## Vesicle-associated membrane protein 3 (VAMP3), Bos taurus

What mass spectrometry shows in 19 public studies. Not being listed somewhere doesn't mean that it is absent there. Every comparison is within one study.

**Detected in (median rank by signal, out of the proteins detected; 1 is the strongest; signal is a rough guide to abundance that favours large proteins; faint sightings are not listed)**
  sperm  no. 190 of 1700 (3 studies, 140 to 770)
  8-12 cell embryo  no. 220 of 1600 (1 study)
  4-6 cell embryo  no. 240 of 1600 (1 study)
  embryo  no. 300 of 1700 (1 study)
  testis  no. 620 of 4400 (1 study)
  cumulus cells  no. 520 of 2100 (1 study)
  granulosa cells  no. 840 of 4100 (1 study)
  oocytes  no. 350 of 560 (1 study)
  blastocyst  no. 740 of 2200 (2 studies, 620 to 870)
  milk somatic cells  no. 700 of 1500 (1 study)
  anterior pituitary  no. 1500 of 3800 (1 study)
  corpus luteum  no. 1000 of 1700 (1 study)
  kidney  no. 2100 of 5200 (1 study)
  rumen epithelium  no. 1700 of 3000 (1 study)
  myoblasts  no. 3200 of 4800 (1 study)

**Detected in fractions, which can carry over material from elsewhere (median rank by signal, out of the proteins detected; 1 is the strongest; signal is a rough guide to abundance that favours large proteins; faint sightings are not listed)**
  lens cortex, insoluble fraction  no. 220 of 1200 (1 study)
  heart, mitochondria  no. 500 of 3500 (1 study)
  uterine fluid, extracellular vesicles  no. 580 of 2100 (1 study)

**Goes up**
  primary bovine myoblast lines derived from skeletal muscle and expanded in culture; conventional differentiation medium vs undifferentiated myoblasts in myoblast medium: 1.4x (n=2)

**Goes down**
  extracellular vesicles from seminal plasma of Holstein bulls; low vs high sperm freezability: 3.3x (n=6)

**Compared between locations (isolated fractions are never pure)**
  insoluble fraction of lens cortex fiber cells from bovine lenses; outer cortex region 1 vs outer cortex region 2: 2.3x lower (n=4)